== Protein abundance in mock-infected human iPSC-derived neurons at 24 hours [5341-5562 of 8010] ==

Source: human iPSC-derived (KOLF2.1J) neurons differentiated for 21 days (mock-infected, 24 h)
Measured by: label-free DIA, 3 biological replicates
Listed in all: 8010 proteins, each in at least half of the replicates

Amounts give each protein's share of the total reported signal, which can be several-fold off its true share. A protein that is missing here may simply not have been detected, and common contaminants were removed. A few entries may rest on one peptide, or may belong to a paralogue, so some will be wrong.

rank	symbol	name	abundance (ppm)	seen in
5341	SLC25A27	Mitochondrial uncoupling protein 4	7.6	3/3
5342	GSTCD	Glutathione S-transferase C-terminal domain-containing protein	7.6	3/3
5343	PPWD1	Peptidylprolyl isomerase domain and WD repeat-containing protein 1	7.6	3/3
5344	MMTAG2	Multiple myeloma tumor-associated protein 2	7.6	3/3
5345	AP5B1	AP-5 complex subunit beta-1	7.6	3/3
5346	ASPHD2	Aspartate beta-hydroxylase domain-containing protein 2	7.6	3/3
5347	MCM3	DNA replication licensing factor MCM3	7.6	3/3
5348	PTPRN	Receptor-type tyrosine-protein phosphatase-like N	7.6	3/3
5349	PFKFB2	6-phosphofructo-2-kinase/fructose-2,6-bisphosphatase 2	7.6	3/3
5350	AKAP13	A-kinase anchor protein 13	7.6	3/3
5351	GOSR1	Golgi SNAP receptor complex member 1	7.6	3/3
5352	EED	Polycomb protein EED	7.6	3/3
5353	WTAP	Pre-mRNA-splicing regulator WTAP	7.6	3/3
5354	ABCB8	Mitochondrial potassium channel ATP-binding subunit	7.6	3/3
5355	RRP8	Ribosomal RNA-processing protein 8	7.6	3/3
5356	RAI1	Retinoic acid-induced protein 1	7.6	3/3
5357	BORCS5	BLOC-1-related complex subunit 5	7.6	3/3
5358	MOCS1	Molybdenum cofactor biosynthesis protein 1	7.6	3/3
5359	CWC22	Pre-mRNA-splicing factor CWC22 homolog	7.6	3/3
5360	SERGEF	Secretion-regulating guanine nucleotide exchange factor	7.5	3/3
5361	SPATA2L	Spermatogenesis-associated protein 2-like protein	7.5	3/3
5362	NIP7	60S ribosome subunit biogenesis protein NIP7 homolog	7.5	3/3
5363	KCND2	A-type voltage-gated potassium channel KCND2	7.5	3/3
5364	TSPAN3	Tetraspanin-3	7.5	3/3
5365	SMG5	Nonsense-mediated mRNA decay factor SMG5	7.5	3/3
5366	LIPE	Hormone-sensitive lipase	7.5	3/3
5367	CDK17	Cyclin-dependent kinase 17	7.5	3/3
5368	POMT2	Protein O-mannosyl-transferase 2	7.5	3/3
5369	KLHL11	Kelch-like protein 11	7.5	3/3
5370	CASZ1	Zinc finger protein castor homolog 1	7.5	3/3
5371	EXOSC3	Exosome complex component RRP40	7.5	3/3
5372	NMRK1	Nicotinamide riboside kinase 1	7.5	3/3
5373	MLST8	Target of rapamycin complex subunit LST8	7.5	3/3
5374	UTP18	U3 small nucleolar RNA-associated protein 18 homolog	7.5	3/3
5375	POMGNT1	Protein O-linked-mannose beta-1,2-N-acetylglucosaminyltransferase 1	7.5	3/3
5376	POLRMT	DNA-directed RNA polymerase, mitochondrial	7.5	3/3
5377	TTC13	Tetratricopeptide repeat protein 13	7.5	3/3
5378	MYT1	Myelin transcription factor 1	7.5	3/3
5379	GATB	Glutamyl-tRNA(Gln) amidotransferase subunit B, mitochondrial	7.5	3/3
5380	DGKZ	Diacylglycerol kinase zeta	7.5	3/3
5381	NHERF2	Na(+)/H(+) exchange regulatory cofactor NHE-RF2	7.5	3/3
5382	NDOR1	NADPH-dependent diflavin oxidoreductase 1	7.5	3/3
5383	MTSS2	Protein MTSS 2	7.5	3/3
5384	APPL2	DCC-interacting protein 13-beta	7.4	3/3
5385	TMEM9	Proton-transporting V-type ATPase complex assembly regulator TMEM9	7.4	3/3
5386	FASTKD1	FAST kinase domain-containing protein 1, mitochondrial	7.4	3/3
5387	SQSTM1	Sequestosome-1	7.4	3/3
5388	RIOK1	Serine/threonine-protein kinase RIO1	7.4	3/3
5389	TAB3	TGF-beta-activated kinase 1 and MAP3K7-binding protein 3	7.4	3/3
5390	NGFR	Tumor necrosis factor receptor superfamily member 16	7.4	3/3
5391	TCF20	Transcription factor 20	7.4	3/3
5392	RNF150	RING finger protein 150	7.4	3/3
5393	NELL2	Protein kinase C-binding protein NELL2	7.4	3/3
5394	TRAK1	Trafficking kinesin-binding protein 1	7.4	3/3
5395	VPS9D1	VPS9 domain-containing protein 1	7.4	3/3
5396	COA1	Cytochrome c oxidase assembly factor 1 homolog	7.4	3/3
5397	CHCHD2P9/CHCHD2	Putative coiled-coil-helix-coiled-coil-helix domain-containing protein CHCHD2P9, mitochondrial	7.4	3/3
5398	MSL1	Male-specific lethal 1 homolog	7.4	3/3
5399	CENPVL1/CENPVL3/CENPVL2	Centromere protein V-like protein 1	7.4	3/3
5400	SERPINF1	Pigment epithelium-derived factor	7.4	3/3
5401	FTL	Ferritin light chain	7.4	3/3
5402	GLT8D1	Glycosyltransferase 8 domain-containing protein 1	7.4	3/3
5403	IFT70A/IFT70B	Intraflagellar transport protein 70A	7.4	3/3
5404	CLEC16A	Protein CLEC16A	7.4	3/3
5405	FHIP1B	FHF complex subunit HOOK-interacting protein 1B	7.4	3/3
5406	MRNIP	MRN complex-interacting protein	7.3	3/3
5407	CHODL	Chondrolectin	7.3	3/3
5408	FGF12	Fibroblast growth factor 12	7.3	3/3
5409	MDC1	Mediator of DNA damage checkpoint protein 1	7.3	3/3
5410	AMDHD2	N-acetylglucosamine-6-phosphate deacetylase	7.3	3/3
5411	RAMAC	RNA guanine-N7 methyltransferase activating subunit	7.3	3/3
5412	MAGI3	Membrane-associated guanylate kinase, WW and PDZ domain-containing protein 3	7.3	3/3
5413	APH1A	Gamma-secretase subunit APH-1A	7.3	3/3
5414	PRKCG	Protein kinase C gamma type	7.3	3/3
5415	MAPK8IP2	C-Jun-amino-terminal kinase-interacting protein 2	7.3	3/3
5416	ZNF318	Zinc finger protein 318	7.3	3/3
5417	SLC20A2/SLC20A1	Sodium-dependent phosphate transporter 2	7.3	3/3
5418	LAMA5	Laminin subunit alpha-5	7.3	3/3
5419	DOC2A	Double C2-like domain-containing protein alpha	7.3	3/3
5420	MPV17	Mitochondrial inner membrane protein Mpv17	7.3	3/3
5421	FRYL	Protein furry homolog-like	7.3	3/3
5422	UTP25	U3 small nucleolar RNA-associated protein 25 homolog	7.3	3/3
5423	XPC	DNA repair protein complementing XP-C cells	7.3	3/3
5424	NME4	Nucleoside diphosphate kinase, mitochondrial	7.3	3/3
5425	PARD3	Partitioning defective 3 homolog	7.3	3/3
5426	SLC8A3	Sodium/calcium exchanger 3	7.3	3/3
5427	CLCN7	H(+)/Cl(-) exchange transporter 7	7.3	3/3
5428	P4HA1	Prolyl 4-hydroxylase subunit alpha-1	7.3	3/3
5429	CAMKK1	Calcium/calmodulin-dependent protein kinase kinase 1	7.3	3/3
5430	C9orf72	Guanine nucleotide exchange factor C9orf72	7.3	3/3
5431	PXYLP1	2-phosphoxylose phosphatase 1	7.3	3/3
5432	DNAH5/DNAH8	Dynein axonemal heavy chain 5	7.3	3/3
5433	TMEM120B	Transmembrane protein 120B	7.3	3/3
5434	RFC2	Replication factor C subunit 2	7.2	3/3
5435	ACVR1	Activin receptor type-1	7.2	3/3
5436	STK11	Serine/threonine-protein kinase STK11	7.2	3/3
5437	COX6A1	Cytochrome c oxidase subunit 6A1, mitochondrial	7.2	3/3
5438	ARHGEF40	Rho guanine nucleotide exchange factor 40	7.2	3/3
5439	PEX3	Peroxisomal biogenesis factor 3	7.2	3/3
5440	ACBD5	Acyl-CoA-binding domain-containing protein 5	7.2	3/3
5441	THOC5	THO complex subunit 5	7.2	3/3
5442	CNKSR2	Connector enhancer of kinase suppressor of ras 2	7.2	3/3
5443	PAXX	Protein PAXX	7.2	3/3
5444	EBNA1BP2	Probable rRNA-processing protein EBP2	7.2	3/3
5445	POP4	Ribonuclease P protein subunit p29	7.2	3/3
5446	LANCL3	LanC-like protein 3	7.2	3/3
5447	MMGT1	ER membrane protein complex subunit 5	7.2	3/3
5448	PHF1	PHD finger protein 1	7.2	3/3
5449	KIF3C	Kinesin-like protein KIF3C	7.2	3/3
5450	DNTTIP2	Deoxynucleotidyltransferase terminal-interacting protein 2	7.2	3/3
5451	SLC25A25	Mitochondrial adenyl nucleotide antiporter SLC25A25	7.2	3/3
5452	DENND5B	DENN domain-containing protein 5B	7.2	3/3
5453	HGSNAT	Heparan-alpha-glucosaminide N-acetyltransferase	7.2	3/3
5454	TTI1	TELO2-interacting protein 1 homolog	7.2	3/3
5455	MYL6B	Myosin light chain 6B	7.2	3/3
5456	WRAP53	Telomerase Cajal body protein 1	7.2	3/3
5457	CWF19L1	CWF19-like protein 1	7.2	3/3
5458	ALKBH6	Probable RNA/DNA demethylase ALKBH6	7.2	3/3
5459	PCDHA6/PCDHA8	Protocadherin alpha-6	7.2	3/3
5460	TLN1	Talin-1	7.2	3/3
5461	SLC52A2/SLC52A1	Solute carrier family 52, riboflavin transporter, member 2	7.2	2/3
5462	UQCC5	Ubiquinol-cytochrome c reductase complex assembly factor 5	7.2	3/3
5463	ORC5	Origin recognition complex subunit 5	7.2	3/3
5464	GNPNAT1	Glucosamine 6-phosphate N-acetyltransferase	7.2	3/3
5465	MINDY2	Ubiquitin carboxyl-terminal hydrolase MINDY-2	7.2	3/3
5466	NOL11	Nucleolar protein 11	7.2	3/3
5467	ATAD2B	ATPase family AAA domain-containing protein 2B	7.2	3/3
5468	WDR19	WD repeat-containing protein 19	7.2	3/3
5469	NSUN5	28S rRNA (cytosine-C(5))-methyltransferase	7.1	3/3
5470	FPGT	Fucose-1-phosphate guanylyltransferase	7.1	3/3
5471	SEMA6A	Semaphorin-6A	7.1	3/3
5472	PRKN	E3 ubiquitin-protein ligase parkin	7.1	3/3
5473	SERPING1	Plasma protease C1 inhibitor	7.1	3/3
5474	GALNT17	Polypeptide N-acetylgalactosaminyltransferase 17	7.1	3/3
5475	TTC27	Tetratricopeptide repeat protein 27	7.1	3/3
5476	CUX1	Protein CASP	7.1	3/3
5477	RIMKLB	Beta-citrylglutamate synthase B	7.1	3/3
5478	METTL21A	Protein N-lysine methyltransferase METTL21A	7.1	3/3
5479	ZC4H2	Zinc finger C4H2 domain-containing protein	7.1	3/3
5480	ST8SIA3	Alpha-N-acetylneuraminate alpha-2,8-sialyltransferase ST8SIA3	7.1	3/3
5481	C6orf89	Bombesin receptor-activated protein C6orf89	7.1	3/3
5482	TBC1D19	TBC1 domain family member 19	7.1	3/3
5483	ZNF316	Zinc finger protein 316	7.1	3/3
5484	CALB2	Calretinin	7.1	3/3
5485	MAGT1	Dolichyl-diphosphooligosaccharide--protein glycosyltransferase subunit MAGT1	7.1	3/3
5486	KPNA5	Importin subunit alpha-6	7.1	3/3
5487	SLX9	Ribosome biogenesis protein SLX9 homolog	7.1	3/3
5488	RBM34	RNA-binding protein 34	7.1	3/3
5489	USP33	Ubiquitin carboxyl-terminal hydrolase 33	7.1	3/3
5490	NPDC1	Neural proliferation differentiation and control protein 1	7.1	3/3
5491	ABHD13	Protein ABHD13	7.1	3/3
5492	SLC16A3	Monocarboxylate transporter 4	7.1	3/3
5493	CRYL1	Lambda-crystallin homolog	7.1	3/3
5494	HSPA1B/HSPA1L/HSPA1A	Heat shock 70 kDa protein 1B	7.1	3/3
5495	LCORL	Ligand-dependent nuclear receptor corepressor-like protein	7.1	3/3
5496	WAPL	Wings apart-like protein homolog	7.1	3/3
5497	RPP25	Ribonuclease P protein subunit p25	7.1	3/3
5498	NMNAT2	Nicotinamide/nicotinic acid mononucleotide adenylyltransferase 2	7.1	3/3
5499	NEURL4	Neuralized-like protein 4	7	3/3
5500	PIAS1	E3 SUMO-protein ligase PIAS1	7	3/3
5501	PPHLN1	Periphilin-1	7	3/3
5502	CROCC	Rootletin	7	3/3
5503	MED12	Mediator of RNA polymerase II transcription subunit 12	7	3/3
5504	SNRK	SNF-related serine/threonine-protein kinase	7	3/3
5505	KDM4A	Lysine-specific demethylase 4A	7	3/3
5506	DPH1	2-(3-amino-3-carboxypropyl)histidine synthase subunit 1	7	3/3
5507	WBP4	WW domain-binding protein 4	7	3/3
5508	ACHE	Acetylcholinesterase	7	3/3
5509	STUM	Protein stum homolog	7	3/3
5510	SH3RF1	E3 ubiquitin-protein ligase SH3RF1	7	3/3
5511	RBMS3	RNA-binding motif, single-stranded-interacting protein 3	7	3/3
5512	UTRN	Utrophin	7	3/3
5513	SMARCAL1	SWI/SNF-related matrix-associated actin-dependent regulator of chromatin subfamily A-like protein 1	7	3/3
5514	CDR2L	Cerebellar degeneration-related protein 2-like	7	3/3
5515	RING1	E3 ubiquitin-protein ligase RING1	7	3/3
5516	SMYD2	N-lysine methyltransferase SMYD2	7	3/3
5517	PLEKHM2	Pleckstrin homology domain-containing family M member 2	7	3/3
5518	ARID2	AT-rich interactive domain-containing protein 2	7	3/3
5519	PHKA2	Phosphorylase b kinase regulatory subunit alpha, liver isoform	7	3/3
5520	KCNJ5/KCNJ3	G protein-activated inward rectifier potassium channel 4	7	3/3
5521	ERCC3	General transcription and DNA repair factor IIH helicase/translocase subunit XPB	7	3/3
5522	OSTF1	Osteoclast-stimulating factor 1	7	3/3
5523	NOB1	RNA-binding protein NOB1	7	3/3
5524	GNB1L	Guanine nucleotide-binding protein subunit beta-like protein 1	7	3/3
5525	CMSS1	Protein CMSS1	7	3/3
5526	RPUSD2	Pseudouridylate synthase RPUSD2	7	3/3
5527	MTHFD2L	Bifunctional methylenetetrahydrofolate dehydrogenase/cyclohydrolase 2, mitochondrial	7	3/3
5528	KIAA1191	Putative monooxygenase p33MONOX	7	3/3
5529	MALT1	Mucosa-associated lymphoid tissue lymphoma translocation protein 1	7	3/3
5530	AP4M1	AP-4 complex subunit mu-1	7	3/3
5531	NSG2	Neuronal vesicle trafficking-associated protein 2	7	3/3
5532	NTS	Neurotensin/neuromedin N	7	3/3
5533	ADCY3	Adenylate cyclase type 3	7	3/3
5534	PRMT6	Protein arginine N-methyltransferase 6	7	3/3
5535	NICN1	Nicolin-1	6.9	3/3
5536	PIEZO2	Piezo-type mechanosensitive ion channel component 2	6.9	3/3
5537	LAGE3	EKC/KEOPS complex subunit LAGE3	6.9	3/3
5538	LACTB2	Endoribonuclease LACTB2	6.9	3/3
5539	AFF4	AF4/FMR2 family member 4	6.9	3/3
5540	PISD	Phosphatidylserine decarboxylase proenzyme, mitochondrial	6.9	3/3
5541	FHL3	Four and a half LIM domains protein 3	6.9	3/3
5542	ARFIP1	Arfaptin-1	6.9	3/3
5543	NOC4L	Nucleolar complex protein 4 homolog	6.9	3/3
5544	RPS6KA2	Ribosomal protein S6 kinase alpha-2	6.9	3/3
5545	SESN2/SESN3	Sestrin-2	6.9	3/3
5546	KIAA0319L	Dyslexia-associated protein KIAA0319-like protein	6.9	3/3
5547	ADCY5	Adenylate cyclase type 5	6.9	3/3
5548	NECAB1	N-terminal EF-hand calcium-binding protein 1	6.9	3/3
5549	PCDH9	Protocadherin-9	6.9	3/3
5550	SAMD1	Sterile alpha motif domain-containing protein 1	6.9	3/3
5551	UTP6	U3 small nucleolar RNA-associated protein 6 homolog	6.9	3/3
5552	CD99L2	CD99 antigen-like protein 2	6.9	3/3
5553	CPS1	Carbamoyl-phosphate synthase [ammonia], mitochondrial	6.9	3/3
5554	POLR1E	DNA-directed RNA polymerase I subunit RPA49	6.9	3/3
5555	SEC14L1	SEC14-like protein 1	6.9	3/3
5556	AP5M1	AP-5 complex subunit mu-1	6.9	3/3
5557	ACTMAP	Actin maturation protease	6.9	3/3
5558	SENP8	Sentrin-specific protease 8	6.9	3/3
5559	GEMIN6	Gem-associated protein 6	6.9	3/3
5560	TRMT2A	tRNA (uracil-5-)-methyltransferase homolog A	6.9	3/3
5561	RNF5	E3 ubiquitin-protein ligase RNF5	6.9	3/3
5562	SIDT2	SID1 transmembrane family member 2	6.9	3/3